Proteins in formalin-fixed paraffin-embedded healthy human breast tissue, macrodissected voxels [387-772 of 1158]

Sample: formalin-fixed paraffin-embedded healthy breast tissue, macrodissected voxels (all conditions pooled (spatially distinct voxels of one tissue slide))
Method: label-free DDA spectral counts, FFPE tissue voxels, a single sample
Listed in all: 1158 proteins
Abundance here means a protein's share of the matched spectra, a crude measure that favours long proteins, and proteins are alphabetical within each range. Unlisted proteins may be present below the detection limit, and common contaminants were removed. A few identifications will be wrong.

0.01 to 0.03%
ACAA2 (3-ketoacyl-CoA thiolase, mitochondrial); ACAT1 (Acetyl-CoA acetyltransferase, mitochondrial); ACOT2 (Acyl-coenzyme A thioesterase 2, mitochondrial); ACTR1A (Alpha-centractin); ACTR3 (Actin-related protein 3); ADD1 (Alpha-adducin); ADH5 (Alcohol dehydrogenase class-3); ADIRF (Adipogenesis regulatory factor); AK1 (Adenylate kinase isoenzyme 1); AK2 (Adenylate kinase 2, mitochondrial); AKAP12 (A-kinase anchor protein 12); AKR1C2 (Aldo-keto reductase family 1 member C2); AKR1C3 (Aldo-keto reductase family 1 member C3); AKR7A2 (Aflatoxin B1 aldehyde reductase member 2); ALAD (Delta-aminolevulinic acid dehydratase); ALDH7A1 (Alpha-aminoadipic semialdehyde dehydrogenase); ALDOC (Fructose-bisphosphate aldolase C); ALYREF (THO complex subunit 4); ANK1 (Ankyrin-1); ANPEP (Aminopeptidase N); ANXA11 (Annexin A11); APMAP (Adipocyte plasma membrane-associated protein); APOC3 (Apolipoprotein C-III); APOD (Apolipoprotein D); ARHGAP1 (Rho GTPase-activating protein 1); ARPC2 (Actin-related protein 2/3 complex subunit 2); ARPC3 (Actin-related protein 2/3 complex subunit 3); ARPC4 (Actin-related protein 2/3 complex subunit 4); ASPH (Aspartyl/asparaginyl beta-hydroxylase); ATIC (Bifunctional purine biosynthesis protein ATIC).
ATP5F1C (ATP synthase F(1) complex subunit gamma, mitochondrial); ATP5MF (ATP synthase F(0) complex subunit f, mitochondrial); ATP5PO (ATP synthase peripheral stalk subunit OSCP, mitochondrial); ATP6V1B2 (V-type proton ATPase subunit B, brain isoform); BANF1 (Barrier-to-autointegration factor); C11orf91 (Uncharacterized protein C11orf91); C1R (Complement C1r subcomponent); C4A (Complement C4-A); C4BPA (C4b-binding protein alpha chain); C5 (Complement C5); CA2 (Carbonic anhydrase 2); CAND1 (Cullin-associated NEDD8-dissociated protein 1); CAPZA2 (F-actin-capping protein subunit alpha-2); CAV1 (Caveolin-1); CAVIN2 (Caveolae-associated protein 2); CAVIN3 (Caveolae-associated protein 3); CCT3 (T-complex protein 1 subunit gamma); CCT6A (T-complex protein 1 subunit zeta); CCT8 (T-complex protein 1 subunit theta); CDC42 (Cell division control protein 42 homolog); CDH1 (Cadherin-1); CFD (Complement factor D); CFH (Complement factor H); CFI (Complement factor I); CIRBP (Cold-inducible RNA-binding protein); CKAP4 (Cytoskeleton-associated protein 4); CLIC1 (Chloride intracellular channel protein 1); COL21A1 (Collagen alpha-1(XXI) chain); CORO1B (Coronin-1B); CORO1C (Coronin-1C).
CPNE3 (Copine-3); CS (Citrate synthase, mitochondrial); CSRP1 (Cysteine and glycine-rich protein 1); CTNNB1 (Catenin beta-1); CTNND1 (Catenin delta-1); CUTA (Protein CutA); DBNL (Drebrin-like protein); DDX1 (ATP-dependent RNA helicase DDX1); DDX17 (Probable ATP-dependent RNA helicase DDX17); DDX3X (ATP-dependent RNA helicase DDX3X); DES (Desmin); DLST (Dihydrolipoyllysine-residue succinyltransferase component of 2-oxoglutarate dehydrogenase complex, mitochondrial); DNPEP (Aspartyl aminopeptidase); DST (Dystonin); ECH1 (Delta(3,5)-Delta(2,4)-dienoyl-CoA isomerase, mitochondrial); ECHS1 (Enoyl-CoA hydratase, mitochondrial); EFTUD2 (116 kDa U5 small nuclear ribonucleoprotein component); EIF3A (Eukaryotic translation initiation factor 3 subunit A); EIF4H (Eukaryotic translation initiation factor 4H); ELN (Elastin); EMD (Emerin); EPB41L2 (Band 4.1-like protein 2); ESD (S-formylglutathione hydrolase); F12 (Coagulation factor XII); FABP5 (Fatty acid-binding protein 5); FAH (Fumarylacetoacetase); FARSA (Phenylalanine--tRNA ligase alpha subunit); FBLN1 (Fibulin-1); FERMT2 (Fermitin family homolog 2); FLNC (Filamin-C).
FTH1 (Ferritin heavy chain); GAA (Lysosomal alpha-glucosidase); GGT5 (Glutathione hydrolase 5 proenzyme); GLO1 (Lactoylglutathione lyase); GOT2 (Aspartate aminotransferase, mitochondrial); GPNMB (Transmembrane glycoprotein NMB); GSTM2 (Glutathione S-transferase Mu 2); GSTM3 (Glutathione S-transferase Mu 3); H3-7 (Histone H3-7); HADHB (Trifunctional enzyme subunit beta, mitochondrial); HDGF (Hepatoma-derived growth factor); HK1 (Hexokinase-1); HLA-A (HLA class I histocompatibility antigen, A alpha chain); HNRNPF (Heterogeneous nuclear ribonucleoprotein F); HNRNPL (Heterogeneous nuclear ribonucleoprotein L); HNRNPR (Heterogeneous nuclear ribonucleoprotein R); HNRNPUL2 (Heterogeneous nuclear ribonucleoprotein U-like protein 2); HP1BP3 (Heterochromatin protein 1-binding protein 3); HSP90AB1 (Heat shock protein HSP 90-beta); HSPA12B (Heat shock 70 kDa protein 12B); HYOU1 (Hypoxia up-regulated protein 1); IDH2 (Isocitrate dehydrogenase [NADP], mitochondrial); IGFALS (Insulin-like growth factor-binding protein complex acid labile subunit); IGHG3 (Immunoglobulin heavy constant gamma 3); IGHV3-15 (Immunoglobulin heavy variable 3-15); IGHV3-7 (Immunoglobulin heavy variable 3-7); IGHV5-51 (Immunoglobulin heavy variable 5-51); IGKV1D-13 (Immunoglobulin kappa variable 1D-13); IGKV1D-33 (Immunoglobulin kappa variable 1D-33); IGKV3-7 (Probable non-functional immunoglobulin kappa variable 3-7).
IGKV4-1 (Immunoglobulin kappa variable 4-1); IGLV3-21 (Immunoglobulin lambda variable 3-21); ILK (Scaffold protein ILK); ITGA6 (Integrin alpha-6); ITIH5 (Inter-alpha-trypsin inhibitor heavy chain H5); KANK2 (KN motif and ankyrin repeat domain-containing protein 2); KCTD12 (BTB/POZ domain-containing protein KCTD12); LAMA2 (Laminin subunit alpha-2); LAP3 (Cytosol aminopeptidase); LASP1 (LIM and SH3 domain protein 1); LBP (Lipopolysaccharide-binding protein); LEMD2 (LEM domain-containing protein 2); LGALS3 (Galectin-3); LGALS3BP (Galectin-3-binding protein); LRRC47 (Leucine-rich repeat-containing protein 47); LYZ (Lysozyme C); MAP4 (Microtubule-associated protein); MATN2 (Matrilin-2); MEST (Mesoderm-specific transcript homolog protein); MMP2 (72 kDa type IV collagenase); MOGS (Mannosyl-oligosaccharide glucosidase); MPST (3-mercaptopyruvate sulfurtransferase); MRC2 (C-type mannose receptor 2); MT-CO2 (Cytochrome c oxidase subunit 2); MTAP (S-methyl-5'-thioadenosine phosphorylase); MTHFD1 (C-1-tetrahydrofolate synthase, cytoplasmic); MVP (Major vault protein); MYL9 (Myosin regulatory light polypeptide 9); MYOF (Myoferlin); MZB1 (Marginal zone B- and B1-cell-specific protein).
NAPRT (Nicotinate phosphoribosyltransferase); NARS1 (Asparagine--tRNA ligase, cytoplasmic); NDUFS1 (NADH-ubiquinone oxidoreductase 75 kDa subunit, mitochondrial); NDUFS3 (NADH dehydrogenase [ubiquinone] iron-sulfur protein 3, mitochondrial); NES (Nestin); NONO (Non-POU domain-containing octamer-binding protein); NPEPPS (Puromycin-sensitive aminopeptidase); NT5C (5'(3')-deoxyribonucleotidase, cytosolic type); NUMA1 (Nuclear mitotic apparatus protein 1); OGDH (2-oxoglutarate dehydrogenase complex component E1); PCBP2 (Poly(rC)-binding protein 2); PDCD4 (Programmed cell death protein 4); PDCD6IP (Programmed cell death 6-interacting protein); PDHB (Pyruvate dehydrogenase E1 component subunit beta, mitochondrial); PDLIM1 (PDZ and LIM domain protein 1); PDLIM5 (PDZ and LIM domain protein 5); PDXK (Pyridoxal kinase); PEPD (Xaa-Pro dipeptidase); PFKL (ATP-dependent 6-phosphofructokinase, liver type); PGRMC2 (Membrane-associated progesterone receptor component 2); PLIN3 (Perilipin-3); PLS3 (Plastin-3); PNP (Purine nucleoside phosphorylase); POGLUT3 (Protein O-glucosyltransferase 3); POTEE (POTE ankyrin domain family member E); PPIB (Peptidyl-prolyl cis-trans isomerase B); PPP2R1A (Serine/threonine-protein phosphatase 2A 65 kDa regulatory subunit A alpha isoform); PRDX3 (Thioredoxin-dependent peroxide reductase, mitochondrial); PRDX4 (Peroxiredoxin-4); PRKACA (cAMP-dependent protein kinase catalytic subunit alpha).
PRKAR1A (cAMP-dependent protein kinase type I-alpha regulatory subunit); PRKAR2B (cAMP-dependent protein kinase type II-beta regulatory subunit); PRKCSH (Glucosidase 2 subunit beta); PRKDC (DNA-dependent protein kinase catalytic subunit); PRPF8 (Pre-mRNA-processing-splicing factor 8); PSMA7 (Proteasome subunit alpha type-7); PSMC5 (26S proteasome regulatory subunit 8); PSMD3 (26S proteasome non-ATPase regulatory subunit 3); PSMD5 (26S proteasome non-ATPase regulatory subunit 5); PSME2 (Proteasome activator complex subunit 2); PURA (Transcriptional activator protein Pur-alpha); PYGL (Glycogen phosphorylase, liver form); RAB14 (Ras-related protein Rab-14); RAB1A (Ras-related protein Rab-1A); RAB2A (Ras-related protein Rab-2A); RACK1 (Small ribosomal subunit protein RACK1); RAD23B (UV excision repair protein RAD23 homolog B); RBM3 (RNA-binding protein 3); RBP4 (Retinol-binding protein 4); RHOA (Transforming protein RhoA); RNH1 (Ribonuclease inhibitor); RPL11 (Large ribosomal subunit protein uL5); RPL12 (Large ribosomal subunit protein uL11); RPL13 (Large ribosomal subunit protein eL13); RPL15 (Large ribosomal subunit protein eL15); RPL18 (Large ribosomal subunit protein eL18); RPL24 (Large ribosomal subunit protein eL24); RPL3 (Large ribosomal subunit protein uL3); RPL31 (Large ribosomal subunit protein eL31); RPL6 (Large ribosomal subunit protein eL6).
RPL7 (Large ribosomal subunit protein uL30); RPLP0 (Large ribosomal subunit protein uL10); RPLP2 (Large ribosomal subunit protein P2); RPS10 (Small ribosomal subunit protein eS10); RPS15 (Small ribosomal subunit protein uS19); RPS15A (Small ribosomal subunit protein uS8); RPS16 (Small ribosomal subunit protein uS9); RPS18 (Small ribosomal subunit protein uS13); RPS2 (Small ribosomal subunit protein uS5); RPS21 (Small ribosomal subunit protein eS21); RPS24 (Small ribosomal subunit protein eS24); RPS28 (Small ribosomal subunit protein eS28); RPS3A (Small ribosomal subunit protein eS1); RPS4X (Small ribosomal subunit protein eS4, X isoform); RPS7 (Small ribosomal subunit protein eS7); RRAS (Ras-related protein R-Ras); RSU1 (Ras suppressor protein 1); RTN4 (Reticulon-4); S100A11 (Protein S100-A11); S100A4 (Protein S100-A4); S100A9 (Protein S100-A9); SAA1 (Serum amyloid A-1 protein); SEC22B (Vesicle-trafficking protein SEC22b); SEC23A (Protein transport protein Sec23A); SEPTIN7 (Septin); SEPTIN9 (Septin-9); SERBP1 (SERPINE1 mRNA-binding protein 1); SET (Protein SET); SH3BGRL (Adapter SH3BGRL); SH3BGRL3 (SH3 domain-binding glutamic acid-rich-like protein 3).
SLC25A6 (ADP/ATP translocase 3); SND1 (Staphylococcal nuclease domain-containing protein 1); SOD2 (Superoxide dismutase [Mn], mitochondrial); SRPX2 (Sushi repeat-containing protein SRPX2); SRSF1 (Serine/arginine-rich splicing factor 1); SRSF2 (Serine/arginine-rich splicing factor 2); SRSF3 (Serine/arginine-rich splicing factor 3); SRSF7 (Serine/arginine-rich splicing factor 7); SSBP1 (Single-stranded DNA-binding protein, mitochondrial); SSR1 (Translocon-associated protein subunit alpha); STOM (Stomatin); STT3A (Dolichyl-diphosphooligosaccharide--protein glycosyltransferase subunit STT3A); SUN2 (SUN domain-containing protein 2); SYNCRIP (Heterogeneous nuclear ribonucleoprotein Q); TGFB1I1 (Transforming growth factor beta-1-induced transcript 1 protein); TLN2 (Talin-2); TMEM109 (Voltage-gated monoatomic cation channel TMEM109); TOLLIP (Toll-interacting protein); TPM1 (Tropomyosin 1 (Alpha), isoform CRA_f); TPM2 (Beta tropomyosin isoform); TPM3 (Tropomyosin alpha-3 chain); TPP1 (Tripeptidyl-peptidase 1); TRA2B (Transformer-2 protein homolog beta); TRIM28 (Transcription intermediary factor 1-beta); TUBA3C (Tubulin alpha-3C chain); TUBB2A (Tubulin beta-2A chain); TUBB6 (Tubulin beta-6 chain); TXN (Thioredoxin); TXNDC5 (Thioredoxin domain-containing protein 5); TYMP (Thymidine phosphorylase).
UBE2N (Ubiquitin-conjugating enzyme E2 N); UQCRC1 (Cytochrome b-c1 complex subunit 1, mitochondrial); VARS1 (Valine--tRNA ligase); VCAN (Versican core protein); VWA1 (von Willebrand factor A domain-containing protein 1); WDR1 (WD repeat-containing protein 1); YWHAB (14-3-3 protein beta/alpha); ZNF385A (Zinc finger protein 385A).

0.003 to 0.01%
ADD3 (Gamma-adducin); AK3 (GTP:AMP phosphotransferase AK3, mitochondrial); ALDH16A1 (Aldehyde dehydrogenase family 16 member A1); ANXA7 (Annexin A7); ASS1 (Argininosuccinate synthase); ATL3 (Atlastin-3); ATP2A2 (Sarcoplasmic/endoplasmic reticulum calcium ATPase 2); ATP5PB (ATP synthase peripheral stalk subunit b, mitochondrial); ATP5PD (ATP synthase peripheral stalk subunit d, mitochondrial); BDH2 (Dehydrogenase/reductase SDR family member 6); C1S (Complement C1s subcomponent); C6 (Complement component C6); CAPN2 (Calpain-2 catalytic subunit); CBX1 (Chromobox protein homolog 1); CKMT1A (Creatine kinase U-type, mitochondrial); CNN2 (Calponin-2); COL17A1 (Collagen alpha-1(XVII) chain); COL8A1 (Collagen alpha-1(VIII) chain).
CRABP2 (Cellular retinoic acid-binding protein 2); DDT (D-dopachrome decarboxylase); DYNC1I2 (Cytoplasmic dynein 1 intermediate chain 2); EHD1 (EH domain-containing protein 1); ELAVL1 (ELAV-like protein 1); EPRS1 (Bifunctional glutamate/proline--tRNA ligase); ETFA (Electron transfer flavoprotein subunit alpha, mitochondrial); FUBP1 (Far upstream element-binding protein 1); GBE1 (1,4-alpha-glucan-branching enzyme); GLOD4 (Glyoxalase domain-containing protein 4); GNB2 (Guanine nucleotide-binding protein G(I)/G(S)/G(T) subunit beta-2); GRHPR (Glyoxylate reductase/hydroxypyruvate reductase); GTF2I (General transcription factor II-I); HEBP2 (Heme-binding protein 2); HLA-B (HLA class I histocompatibility antigen, B alpha chain); HNRNPA0 (Heterogeneous nuclear ribonucleoprotein A0); HSPE1 (10 kDa heat shock protein, mitochondrial); IGHV1OR15-1 (Immunoglobulin heavy variable 1/OR15-1 (non-functional)).
IGHV3-49 (Immunoglobulin heavy variable 3-49); KERA (Keratocan); KHSRP (Far upstream element-binding protein 2); LARS1 (Leucine--tRNA ligase, cytoplasmic); LY6G5C (Lymphocyte antigen 6 complex locus protein G5c); MACROH2A2 (Histone H2A); MEOX1 (Homeobox protein MOX-1); MPO (Myeloperoxidase); NDRG2 (Protein NDRG2); NIBAN2 (Protein Niban 2); NUDT21 (Cleavage and polyadenylation specificity factor subunit 5); OLA1 (Obg-like ATPase 1); PAFAH1B2 (Platelet-activating factor acetylhydrolase IB subunit alpha2); PARP1 (Poly [ADP-ribose] polymerase 1); PCCB (Propionyl-CoA carboxylase beta chain, mitochondrial); PCOLCE (Procollagen C-endopeptidase enhancer 1); PDLIM7 (PDZ and LIM domain protein 7); PGRMC1 (Membrane-associated progesterone receptor component 1).
PLTP (Phospholipid transfer protein); PON1 (Serum paraoxonase/arylesterase 1); PPL (Periplakin); PPP1CB (Serine/threonine-protein phosphatase PP1-beta catalytic subunit); PRXL2A (Peroxiredoxin-like 2A); PSMA2 (Proteasome subunit alpha type-2); PSMA3 (Proteasome subunit alpha type-3); PSMB1 (Proteasome subunit beta type-1); PSMC1 (26S proteasome regulatory subunit 4); PSMC3 (26S proteasome regulatory subunit 6A); PSMD2 (26S proteasome non-ATPase regulatory subunit 2); PSME1 (Proteasome activator complex subunit 1); QARS1 (Glutamine--tRNA ligase); RAB10 (Ras-related protein Rab-10); RAB11B (Ras-related protein Rab-11B); RAD23A (UV excision repair protein RAD23 homolog A); RAN (GTP-binding nuclear protein Ran); RO60 (RNA-binding protein RO60).
RPL14 (Large ribosomal subunit protein eL14); RPL8 (Large ribosomal subunit protein uL2); RPL9 (Large ribosomal subunit protein uL6); RPS13 (Small ribosomal subunit protein uS15); RPS17 (Small ribosomal subunit protein eS17); RPS19 (Small ribosomal subunit protein eS19); RPS23 (Small ribosomal subunit protein uS12); RPS26 (Small ribosomal subunit protein eS26); RPS5 (Small ribosomal subunit protein uS7); RPS6 (Small ribosomal subunit protein eS6); RPS8 (Small ribosomal subunit protein eS8); RTCB (RNA-splicing ligase RtcB homolog); RTRAF (RNA transcription, translation and transport factor protein); SAR1A (Small COPII coat GTPase SAR1A); SARS1 (Serine--tRNA ligase); SERPINA4 (Kallistatin); SERPINB1 (Leukocyte elastase inhibitor); SERPINB6 (Serpin B6).
SNRNP200 (U5 small nuclear ribonucleoprotein 200 kDa helicase); SNRPGP15 (Putative small nuclear ribonucleoprotein G-like protein 15); SPR (Sepiapterin reductase); SSB (Lupus La protein); SSR4 (Translocon-associated protein subunit delta); STIP1 (Stress-induced-phosphoprotein 1); SUB1 (Activated RNA polymerase II transcriptional coactivator p15); TALDO1 (Transaldolase); TARDBP (TAR DNA-binding protein 43); TMED10 (Transmembrane emp24 domain-containing protein 10); TNC (Tenascin); TPR (Nucleoprotein TPR); TPSB2 (Tryptase beta-2); TUBA4A (Tubulin alpha-4A chain); U2AF1 (Splicing factor U2AF 35 kDa subunit); UBE2L3 (Ubiquitin-conjugating enzyme E2 L3); VPS35 (Vacuolar protein sorting-associated protein 35); ZYX (Zyxin).